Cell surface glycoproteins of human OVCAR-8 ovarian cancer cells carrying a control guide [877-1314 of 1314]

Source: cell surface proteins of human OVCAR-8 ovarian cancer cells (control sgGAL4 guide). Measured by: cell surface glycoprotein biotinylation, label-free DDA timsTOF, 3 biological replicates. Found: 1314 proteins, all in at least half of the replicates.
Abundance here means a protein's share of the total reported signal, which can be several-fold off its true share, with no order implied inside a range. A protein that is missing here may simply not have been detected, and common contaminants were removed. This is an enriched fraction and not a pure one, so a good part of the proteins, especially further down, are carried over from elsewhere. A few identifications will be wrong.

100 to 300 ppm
- AAK1
- ABCA1
- ABCA3
- ABCB6
- ADAM22
- AJAP1
- AKR1A1
- ANXA4
- APLP2
- ARAP1
- ARL13B
- ATP2B1
- ATP2C1
- ATP6V1B2
- ATP6V1E1
- ATP6V1H
- BAG3
- BAG4
- BASP1
- C2CD5
- CAP2
- CAT
- CAV2
- CC2D1A
- CDC42EP1
- CHD8
- CHMP4B
- CNNM2
- COG3
- COL6A1
- DCTN3
- DEGS1
- DVL1
- DYNC2H1
- EFNA5
- ENAH
- EPN1
- ERC1
- EXOC7
- FGFR4
- FNBP1
- FNBP1L
- FNTA
- FZD6
- GAA
- GNA12
- GNAI1
- GOPC
- GPHN
- GPR107
- HIP1
- HMMR
- HPCA
- HSPA14
- IFITM3
- IL1RL2
- INPPL1
- IQSEC3
- ITM2B
- ITM2C
- KCNQ5
- LIMS1
- LPAR2
- LRP1
- LY75
- MARK3
- METAP2
- MGST1
- MPP7
- MTCL1
- MYO1D
- NAPA
- NIBAN1
- NOTCH1
- NRCAM
- NRG1
- NUBP1
- NUCB2
- OGT
- PAFAH1B2
- PCDHB5
- PDGFRB
- PDPK1
- PDZD11
- PGAP6
- PKP2
- PLAU
- PON2
- PPIP5K1
- PPM1A
- PPP1CB
- PRC1
- PRCP
- PRKACA
- PRRC2A
- RAB11FIP2
- RAB12
- RAB22A
- RACGAP1
- RANBP9
- RAP2C
- RGS10
- RHOC
- RHOF
- S100A13
- S100A16
- SACM1L
- SEPHS1
- SH3BP1
- SLC12A6
- SLC19A1
- SLC43A1
- SNAP47
- SNX27
- SOD1
- SRGAP2
- SRPK1
- STAT3
- STIM1
- STRN
- SWAP70
- TBC1D24
- TGFB1I1
- TGFBI
- THBS1
- TLN2
- TMC6
- TNFRSF10B
- TSG101
- VASP
- VPS28
- WDR6
- WNK2

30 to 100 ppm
- AAMP
- ABCB8
- ABHD12
- ACE
- ADGRA3
- ADGRG2
- ADI1
- AGRN
- AJUBA
- AKAP10
- AKT1
- ALPL
- AMIGO1
- AMOTL2
- ANKRD11
- ANKRD27
- ANO10
- ANO6
- AP1S1
- AP1S2
- APBB1
- APBB1IP
- APCDD1L
- APPL2
- ARF5
- ARHGAP10
- ARHGAP12
- ARHGAP19
- ARHGAP5
- ARHGEF28
- ARID1B
- ARL6
- ARRB2
- ARRDC1
- ASPM
- ATAD1
- ATP11B
- ATP6V0A2
- ATP6V0C
- ATP6V1D
- AZGP1
- B4GALNT1
- BACE2
- BCL10
- BCR
- BID
- BIN1
- CCDC88A
- CD14
- CD82
- CDC42EP4
- CDIPT
- CDK16
- CELSR2
- CEP55
- CGAS
- CHD1L
- CIB1
- CLCN3
- CLTB
- CNOT2
- CNTN1
- CPNE2
- CPPED1
- CSNK1D
- CSNK1G1
- CTNNAL1
- CTSV
- CYB5R1
- CYCS
- DAAM1
- DAB2
- DAB2IP
- DAGLB
- DAPK1
- DEF6
- DGAT1
- DGKE
- DLC1
- DLGAP4
- DSC2
- ECT2
- EEA1
- EFNB3
- EHBP1
- ELMO1
- EPB41
- EPB41L1
- EPN2
- EPS15L1
- ERAP1
- ERVMER34-1
- EXOC6
- FADS2
- FKBP1A
- FMN2
- FYN
- GABRB3
- GNA15
- GOLPH3
- GPC6
- GPRIN1
- GPSM1
- GSDMD
- GSDME
- HAX1
- HCFC2
- HERC2
- HLA-C
- HOMER3
- HYAL2
- ICAM5
- IFIT5
- IGDCC4
- IL13RA1
- IL17RC
- IRAK1
- ITGB8
- ITPR3
- JAG2
- JAK3
- KATNB1
- KCTD12
- KIAA0319L
- KIF20A
- KNTC1
- KRIT1
- LDLRAD3
- LIMD1
- LPL
- LPP
- LRFN3
- LRIG1
- LRIG2
- LRP4
- LRRC4B
- LTBR
- LY6K
- MAEA
- MAGI1
- MAGI3
- MAP3K7
- MAPKAP1
- MARCKSL1
- MARK1
- MGLL
- MICAL3
- MISP
- MLEC
- MPDZ
- MRPL44
- MTMR2
- MTMR6
- MUC1
- MYD88
- MYO10
- NAALAD2
- NCS1
- NELFE
- NPR1
- NPR3
- NUBPL
- NUDT1
- OCRL
- OSBPL3
- OSBPL6
- P2RX4
- PACC1
- PAK1
- PALLD
- PARD6B
- PARP14
- PARVB
- PAWR
- PCDH1
- PCDHGB5
- PCYOX1
- PDAP1
- PDCD1LG2
- PHLDB2
- PIEZO2
- PIGU
- PIK3AP1
- PIK3R1
- PKN1
- PLCD3
- PLD2
- PLEKHA2
- PLXNB1
- PPIL2
- PRAME
- PSAP
- PTPN13
- PTPN3
- PTPN6
- PTPRD
- RAB24
- RAB27A
- RAB3D
- RAB4A
- RAB9A
- RABGGTA
- RALA
- RAP1B
- RAP1GAP2
- RAPGEF6
- RASA1
- REPS1
- RGS12
- RGS19
- RIF1
- RIGI
- RNPEP
- RRP12
- SAV1
- SCFD2
- SDC3
- SDC4
- SDK1
- SEMA3C
- SEMA4B
- SERINC3
- SERPINA12
- SIPA1L3
- SLC19A2
- SLC1A3
- SLC2A6
- SLC33A1
- SLC44A1
- SLC4A1AP
- SLC4A8
- SLC6A17
- SLC8A1
- SNAP29
- SNX5
- SNX9
- SPIRE1
- STAT2
- STBD1
- STX2
- STX7
- SV2A
- SYAP1
- SYTL4
- TAB2
- TACSTD2
- TAX1BP3
- TBC1D10A
- TBC1D10B
- TBXA2R
- TCAF1
- TENM3
- TGFBR2
- TJAP1
- TM9SF2
- TMC7
- TMED1
- TMEM11
- TMEM63B
- TNFRSF10D
- TOM1
- TRADD
- TRAF7
- TRAPPC4
- TRHDE
- TUSC3
- TYRO3
- UBAC1
- UBE2C
- UBE2E1
- UBQLN1
- ULBP1
- USP8
- VANGL1
- VPS37B
- XRN1
- ZFYVE19

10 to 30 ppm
- ARHGAP45
- ARID2
- BRAF
- CCDC8
- CHUK
- DIS3L
- GLG1
- HYCC1
- IRS2
- KCMF1
- LYSMD3
- MPP2
- MTFR1
- NBEAL2
- NEDD1
- OSBPL2
- PEX19
- PIP4K2A
- PITPNM1
- PLXNC1
- RRP8
- SDE2
- SLCO4C1
- SNX18
- TOPBP1
- TTC17
- TULP3
- XPO6